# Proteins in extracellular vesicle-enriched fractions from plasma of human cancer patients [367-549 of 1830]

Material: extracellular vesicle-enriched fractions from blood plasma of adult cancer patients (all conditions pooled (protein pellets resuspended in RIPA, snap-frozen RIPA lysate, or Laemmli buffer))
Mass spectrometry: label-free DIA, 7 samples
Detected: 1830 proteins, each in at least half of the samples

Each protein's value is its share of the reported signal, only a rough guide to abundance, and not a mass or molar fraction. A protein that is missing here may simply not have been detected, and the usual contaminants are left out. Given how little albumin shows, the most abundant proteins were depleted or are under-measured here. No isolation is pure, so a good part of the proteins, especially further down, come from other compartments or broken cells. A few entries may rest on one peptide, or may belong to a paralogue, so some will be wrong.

RAB8B – Ras-related protein Rab-8B | 0.016%, known location: cell membrane and cytoplasmic vesicle
FAT1 – Protocadherin Fat 1 | 0.016%, known location: cell membrane and nucleus
SLC7A1 – High affinity cationic amino acid transporter 1 | 0.016%, known location: cell membrane
PEPD – Xaa-Pro dipeptidase | 0.016%
APOD – Apolipoprotein D | 0.016%, known location: secreted
ATP2B4 – Plasma membrane calcium-transporting ATPase 4 | 0.016%, known location: cell membrane and cell projection
TSG101 – Tumor susceptibility gene 101 protein | 0.015%, known location: cytoplasm and early endosome membrane
HCK – Tyrosine-protein kinase HCK | 0.015%, known location: lysosome and membrane
ATP6V0D1 – V-type proton ATPase subunit d 1 | 0.015%, found in 6 of 7, known location: membrane and lysosome
RAB10 – Ras-related protein Rab-10 | 0.015%, known location: cytoplasmic vesicle membrane and Golgi
IGLV9-49 – Immunoglobulin lambda variable 9-49 | 0.015%, known location: secreted and cell membrane
C4B – Complement C4-B | 0.015%, known location: secreted and synapse
PRDX6 – Peroxiredoxin-6 | 0.015%, known location: cytoplasm and lysosome
COTL1 – Coactosin-like protein | 0.015%, found in 6 of 7, known location: cytoplasm and cytoskeleton
C16orf54 – Transmembrane protein C16orf54 | 0.015%, found in 6 of 7, known location: membrane
IGHV1-3 – Immunoglobulin heavy variable 1-3 | 0.015%, known location: secreted and cell membrane
MYO1G – Unconventional myosin-Ig | 0.015%, known location: cell membrane and cell projection
ARPC2 – Actin-related protein 2/3 complex subunit 2 | 0.015%, known location: cytoplasm and cytoskeleton
WASF2 – Actin-binding protein WASF2 | 0.015%, known location: cytoplasm and cytoskeleton
ENTPD8 – Ectonucleoside triphosphate diphosphohydrolase 8 | 0.015%, known location: cell membrane
PTTG1IP – Pituitary tumor-transforming gene 1 protein-interacting protein | 0.015%, known location: membrane and cytoplasm
MAMDC2 – MAM domain-containing protein 2 | 0.014%, found in 6 of 7, known location: secreted and extracellular space
RAP2B – Ras-related protein Rap-2b | 0.014%, known location: recycling endosome membrane
NAPA – Alpha-soluble NSF attachment protein | 0.014%, found in 6 of 7, known location: cell membrane
RAB21 – Ras-related protein Rab-21 | 0.014%, known location: endoplasmic reticulum and Golgi
SMIM1 – Small integral membrane protein 1 | 0.014%, known location: cell membrane
CANX – Calnexin | 0.014%, found in 6 of 7, known location: endoplasmic reticulum and mitochondrion
APP – Amyloid-beta precursor protein | 0.014%, known location: cell membrane and membrane
IGHV3-74 – Immunoglobulin heavy variable 3-74 | 0.014%, found in 6 of 7, known location: secreted and cell membrane
PRKAR1A – cAMP-dependent protein kinase type I-alpha regulatory subunit | 0.014%, known location: cell membrane
SLC44A1 – Choline transporter-like protein 1 | 0.014%, known location: cell membrane and mitochondrion
BGN – Biglycan | 0.014%, known location: secreted and extracellular space
S100A4 – Protein S100-A4 | 0.014%, known location: secreted and nucleus
NHERF2 – Na(+)/H(+) exchange regulatory cofactor NHE-RF2 | 0.014%, known location: endomembrane system and nucleus
RAB6B – Ras-related protein Rab-6B | 0.014%, found in 6 of 7, known location: Golgi and endoplasmic reticulum
GRB2 – Growth factor receptor-bound protein 2 | 0.014%, known location: nucleus and cytoplasm
CPN2 – Carboxypeptidase N subunit 2 | 0.014%, known location: secreted
HSPA5 – Endoplasmic reticulum chaperone BiP | 0.014%, known location: endoplasmic reticulum and melanosome
IGKV2-30 – Immunoglobulin kappa variable 2-30 | 0.014%, known location: secreted and cell membrane
SERPINA10 – Protein Z-dependent protease inhibitor | 0.014%, known location: secreted
PDCD10 – Programmed cell death protein 10 | 0.014%, known location: cytoplasm and Golgi
F12 – Coagulation factor XII | 0.014%, known location: secreted
RETN – Resistin | 0.013%, known location: secreted
AP2A1 – AP-2 complex subunit alpha-1 | 0.013%, known location: cell membrane and membrane
SNAP23 – Synaptosomal-associated protein 23 | 0.013%, known location: cell membrane and synapse
KRAS – GTPase KRas | 0.013%, known location: cell membrane and endomembrane system
PSMB1 – Proteasome subunit beta type-1 | 0.013%, known location: cytoplasm and nucleus
RAN – GTP-binding nuclear protein Ran | 0.013%, known location: nucleus and cytoplasm
TSPAN9 – Tetraspanin-9 | 0.013%, known location: membrane
SLC1A5 – Neutral amino acid transporter B(0) | 0.013%, known location: cell membrane and melanosome
BASP1 – Brain acid soluble protein 1 | 0.013%, known location: cell membrane and cell projection
ACTN1 – Alpha-actinin-1 | 0.013%, known location: cytoplasm and cytoskeleton
AGRN – Agrin | 0.013%, found in 6 of 7, known location: secreted and extracellular space
AQR – RNA helicase aquarius | 0.013%, found in 6 of 7, known location: nucleus and nucleoplasm
TSKU – Tsukushi | 0.013%, known location: secreted
RGS19 – Regulator of G-protein signaling 19 | 0.013%, known location: membrane
DMTN – Dematin | 0.013%, found in 6 of 7, known location: cytoplasm and cytosol
LGALS1 – Galectin-1 | 0.012%, known location: secreted and extracellular space
ADD2 – Beta-adducin | 0.012%, known location: cytoplasm and cytoskeleton
XPNPEP2 – Xaa-Pro aminopeptidase 2 | 0.012%, found in 6 of 7, known location: cell membrane
YWHAB – 14-3-3 protein beta/alpha | 0.012%, known location: cytoplasm and melanosome
RAB14 – Ras-related protein Rab-14 | 0.012%, known location: recycling endosome and early endosome membrane
STXBP3 – Syntaxin-binding protein 3 | 0.012%, known location: cytoplasm and cytosol
CD82 – CD82 antigen | 0.012%, known location: cell membrane and cytoplasmic vesicle
PPIB – Peptidyl-prolyl cis-trans isomerase B | 0.012%, known location: virion and endoplasmic reticulum
IGLV2-23 – Immunoglobulin lambda variable 2-23 | 0.012%, known location: secreted and cell membrane
STX4 – Syntaxin-4 | 0.012%, known location: cell membrane and cell projection
AZU1 – Azurocidin | 0.012%, found in 6 of 7, known location: cytoplasmic granule membrane
IGSF8 – Immunoglobulin superfamily member 8 | 0.012%, known location: cell membrane
SRGN – Serglycin | 0.012%, found in 6 of 7, known location: cytoplasmic granule and cytolytic granule
HK1 – Hexokinase-1 | 0.012%, found in 6 of 7, known location: mitochondrion and cytoplasm
SERPINC1 – Antithrombin-III | 0.012%, known location: secreted and extracellular space
CYFIP1 – Cytoplasmic FMR1-interacting protein 1 | 0.012%, known location: cytoplasm and perinuclear region
MVP – Major vault protein | 0.012%, found in 6 of 7, known location: cytoplasm and nucleus
PPBP – Platelet basic protein | 0.012%, known location: secreted
VAT1 – Synaptic vesicle membrane protein VAT-1 homolog | 0.012%, known location: cytoplasm and mitochondrion
HLA-DRA – HLA class II histocompatibility antigen, DR alpha chain | 0.012%, known location: cell membrane and endoplasmic reticulum
EEF1B2 – Elongation factor 1-beta | 0.012%, found in 6 of 7
IGHV3-35 – Probable non-functional immunoglobulin heavy variable 3-35 | 0.012%, found in 6 of 7, known location: secreted and cell membrane
AGT – Angiotensinogen | 0.012%, known location: secreted
TNFAIP8 – Tumor necrosis factor alpha-induced protein 8 | 0.011%, known location: cytoplasm
NID2 – Nidogen-2 | 0.011%, found in 6 of 7, known location: secreted and extracellular space
DCN – Decorin | 0.011%, known location: secreted and extracellular space
CHMP6 – Charged multivesicular body protein 6 | 0.011%, found in 6 of 7, known location: endomembrane system and endosome membrane
ATP6V0C – V-type proton ATPase 16 kDa proteolipid subunit c | 0.011%, known location: cytoplasmic vesicle and clathrin-coated vesicle membrane
TNXB – Tenascin-X | 0.011%, known location: secreted and extracellular space
ATP2A3 – Sarcoplasmic/endoplasmic reticulum calcium ATPase 3 | 0.011%, found in 6 of 7, known location: nucleus and endoplasmic reticulum
ADAMTS13 – A disintegrin and metalloproteinase with thrombospondin motifs 13 | 0.011%, known location: secreted
ST3GAL6 – Type 2 lactosamine alpha-2,3-sialyltransferase | 0.011%, known location: Golgi
ARPC3 – Actin-related protein 2/3 complex subunit 3 | 0.011%, known location: cytoplasm and cytoskeleton
GNAZ – Guanine nucleotide-binding protein G(z) subunit alpha | 0.011%, found in 6 of 7, known location: membrane
HADHB – Trifunctional enzyme subunit beta, mitochondrial | 0.011%, found in 6 of 7, known location: mitochondrion and endoplasmic reticulum
SLC16A3 – Monocarboxylate transporter 4 | 0.011%, known location: cell membrane and basolateral cell membrane
SLC7A5 – Large neutral amino acids transporter small subunit 1 | 0.011%, known location: apical cell membrane and cell membrane
MTPN – Myotrophin | 0.011%, found in 6 of 7, known location: cytoplasm and nucleus
POSTN – Periostin | 0.011%, known location: Golgi and secreted
G6PD – Glucose-6-phosphate 1-dehydrogenase | 0.011%, known location: cytoplasm and cytosol
CD151 – CD151 antigen | 0.011%, known location: cell membrane
ATP6V1B2 – V-type proton ATPase subunit B, brain isoform | 0.011%, found in 6 of 7, known location: apical cell membrane and melanosome
CLIC4 – Chloride intracellular channel protein 4 | 0.011%, known location: cytoplasm and cytoskeleton
MXRA5 – Matrix-remodeling-associated protein 5 | 0.011%, found in 6 of 7, known location: secreted
MYO1C – Unconventional myosin-Ic | 0.011%, known location: cytoplasm and nucleus
ALPL – Alkaline phosphatase, tissue-nonspecific isozyme | 0.011%, known location: cell membrane and extracellular vesicle membrane
ARL8B – ADP-ribosylation factor-like protein 8B | 0.011%, found in 6 of 7, known location: late endosome membrane and lysosome
SLC14A1 – Urea transporter 1 | 0.011%, found in 6 of 7, known location: cell membrane and basolateral cell membrane
CHMP4B – Charged multivesicular body protein 4b | 0.011%, known location: cytoplasm and cytosol
TSPAN14 – Tetraspanin-14 | 0.011%, known location: cell membrane
RP2 – Protein XRP2 | 0.011%, known location: cell membrane and cell projection
CMTM6 – CKLF-like MARVEL transmembrane domain-containing protein 6 | 0.011%, found in 6 of 7, known location: cell membrane and early endosome membrane
LGALS3 – Galectin-3 | 0.011%, found in 6 of 7, known location: cytoplasm and nucleus
EEF2 – Elongation factor 2 | 0.011%, known location: cytoplasm and nucleus
STK10 – Serine/threonine-protein kinase 10 | 0.011%, known location: cell membrane
NRAS – GTPase NRas | 0.011%, known location: cell membrane and Golgi
YWHAQ – 14-3-3 protein theta | 0.011%, found in 6 of 7, known location: cytoplasm
APMAP – Adipocyte plasma membrane-associated protein | 0.01%, known location: membrane
LST1 – Leukocyte-specific transcript 1 protein | 0.01%, known location: membrane and Golgi
HLA-DQB1 – HLA class II histocompatibility antigen, DQ beta 1 chain | 0.01%, found in 5 of 7, known location: cell membrane and endoplasmic reticulum
LAMC1 – Laminin subunit gamma-1 | 0.01%, known location: secreted and extracellular space
ATP6V1A – V-type proton ATPase catalytic subunit A | 0.01%, found in 6 of 7, known location: cytoplasm and cytosol
ITGA5 – Integrin alpha-5 | 0.01%, found in 6 of 7, known location: cell membrane and cell junction
PSME1 – Proteasome activator complex subunit 1 | 0.01%, found in 6 of 7
GCA – Grancalcin | 0.01%, known location: cytoplasm and cytoplasmic granule membrane
RAB1B – Ras-related protein Rab-1B | 0.01%, known location: cytoplasm and membrane
RALA – Ras-related protein Ral-A | 0.01%, known location: cell membrane and cleavage furrow
ERMAP – Erythroid membrane-associated protein | 0.01%, found in 6 of 7, known location: cell membrane and cytoplasm
EPB41L2 – Band 4.1-like protein 2 | 0.01%, found in 6 of 7, known location: cytoplasm and cytoskeleton
ALDH16A1 – Aldehyde dehydrogenase family 16 member A1 | 0.01%
HSP90AB1 – Heat shock protein HSP 90-beta | 0.01%, known location: cytoplasm and melanosome
UGP2 – UTP--glucose-1-phosphate uridylyltransferase | 0.01%, found in 6 of 7, known location: cytoplasm
PCSK6 – Proprotein convertase subtilisin/kexin type 6 | 0.01%, known location: secreted and endoplasmic reticulum
CS – Citrate synthase, mitochondrial | 0.01%, found in 6 of 7, known location: mitochondrion
GNA13 – Guanine nucleotide-binding protein subunit alpha-13 | 0.01%, known location: cell membrane and melanosome
C4A – Complement C4-A | 0.01%, known location: secreted and synapse
PGK1 – Phosphoglycerate kinase 1 | 0.01%, known location: cytoplasm and cytosol
SLC43A3 – Equilibrative nucleobase transporter 1 | 0.01%, known location: basolateral cell membrane
ANXA6 – Annexin A6 | 0.01%, known location: cytoplasm and melanosome
AHCY – Adenosylhomocysteinase | 0.01%, known location: cytoplasm and melanosome
CPN1 – Carboxypeptidase N catalytic chain | 0.0099%, known location: secreted and extracellular space
IGKV6-21 – Immunoglobulin kappa variable 6-21 | 0.0099%, known location: secreted and cell membrane
FCN1 – Ficolin-1 | 0.0099%, known location: secreted and cell membrane
ARG1 – Arginase-1 | 0.0099%, known location: cytoplasm and cytoplasmic granule
LHFPL2 – LHFPL tetraspan subfamily member 2 protein | 0.0099%, found in 6 of 7, known location: membrane
ALAD – Delta-aminolevulinic acid dehydratase | 0.0099%, found in 6 of 7, known location: cytoplasm and cytosol
ANO6 – Anoctamin-6 | 0.0098%, known location: cell membrane
FBN1 – Fibrillin-1 | 0.0098%, known location: secreted and extracellular space
ESAM – Endothelial cell-selective adhesion molecule | 0.0098%, found in 5 of 7, known location: cell junction and adherens junction
PSMA6 – Proteasome subunit alpha type-6 | 0.0098%, known location: cytoplasm and nucleus
A1BG – Alpha-1B-glycoprotein | 0.0097%, known location: secreted
ITGAL – Integrin alpha-L | 0.0097%, known location: cell membrane
SYNGR2 – Synaptogyrin-2 | 0.0097%, found in 6 of 7, known location: cytoplasmic vesicle membrane and cytoplasmic vesicle
CPB2 – Carboxypeptidase B2 | 0.0096%, known location: secreted
PTGS1 – Prostaglandin G/H synthase 1 | 0.0096%, found in 6 of 7, known location: microsome membrane and endoplasmic reticulum
F9 – Coagulation factor IX | 0.0096%, known location: secreted
ARPC5 – Actin-related protein 2/3 complex subunit 5 | 0.0095%, found in 6 of 7, known location: cytoplasm and cytoskeleton
CAVIN1 – Caveolae-associated protein 1 | 0.0095%, known location: membrane and caveola
ABI1 – Abl interactor 1 | 0.0095%, known location: cytoplasm and nucleus
PTPRB – Receptor-type tyrosine-protein phosphatase beta | 0.0095%, known location: membrane
SPARC – SPARC | 0.0094%, known location: secreted and extracellular space
EHD4 – EH domain-containing protein 4 | 0.0093%, known location: early endosome membrane and recycling endosome membrane
FRMPD1 – FERM and PDZ domain-containing protein 1 | 0.0093%, found in 6 of 7, known location: cytoplasm and cytosol
SLC25A3 – Solute carrier family 25 member 3 | 0.0093%, found in 6 of 7, known location: mitochondrion
TPP2 – Tripeptidyl-peptidase 2 | 0.0093%, known location: cytoplasm and nucleus
RRAS – Ras-related protein R-Ras | 0.0092%, known location: cell membrane
HAS1 – Hyaluronan synthase 1 | 0.0092%, known location: membrane
IST1 – IST1 homolog | 0.0091%, known location: cytoplasmic vesicle and cytoplasm
MATN2 – Matrilin-2 | 0.0091%, found in 6 of 7, known location: secreted
PNP – Purine nucleoside phosphorylase | 0.009%, known location: cytoplasm
GANAB – Neutral alpha-glucosidase AB | 0.009%, known location: endoplasmic reticulum and Golgi
MUC5B – Mucin-5B | 0.009%, found in 6 of 7, known location: secreted
AP2M1 – AP-2 complex subunit mu | 0.009%, known location: cell membrane and membrane
CD99 – CD99 antigen | 0.009%, known location: membrane
LASP1 – LIM and SH3 domain protein 1 | 0.0089%, known location: cytoplasm and cell cortex
MARCHF8 – E3 ubiquitin-protein ligase MARCHF8 | 0.0089%, found in 6 of 7, known location: Golgi and endoplasmic reticulum
MME – Neprilysin | 0.0089%, known location: cell membrane
SLC2A3 – Solute carrier family 2, facilitated glucose transporter member 3 | 0.0089%, found in 6 of 7, known location: cell membrane and perikaryon
TPM3 – Tropomyosin alpha-3 chain | 0.0088%, known location: cytoplasm and cytoskeleton
CTSD – Cathepsin D | 0.0088%, known location: lysosome and melanosome
CCT3 – T-complex protein 1 subunit gamma | 0.0088%, found in 6 of 7, known location: cytoplasm
RTN4 – Reticulon-4 | 0.0088%, found in 6 of 7, known location: endoplasmic reticulum and cell membrane
LAMA4 – Laminin subunit alpha-4 | 0.0087%, found in 6 of 7, known location: secreted and extracellular space
MPP1 – 55 kDa erythrocyte membrane protein | 0.0087%, known location: cell membrane and cell projection
ELP1 – Elongator complex protein 1 | 0.0087%, found in 4 of 7, known location: cytoplasm and nucleus
TKT – Transketolase | 0.0086%